## CELSR2 Uncharacterized protein, Bos taurus

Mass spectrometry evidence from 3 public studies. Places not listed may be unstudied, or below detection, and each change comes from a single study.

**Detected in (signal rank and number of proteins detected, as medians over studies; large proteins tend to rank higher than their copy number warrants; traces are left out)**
- anterior pituitary: rank 1500 of 3800 (1 study)
- testis: rank 2900 of 4400 (1 study)
- arcuate nucleus: rank 3000 of 4300 (1 study)

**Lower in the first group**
- high plane of nutrition vs moderate plane of nutrition — anterior pituitary gland of 21-week-old Angus heifer calves — 3.9x (n=12)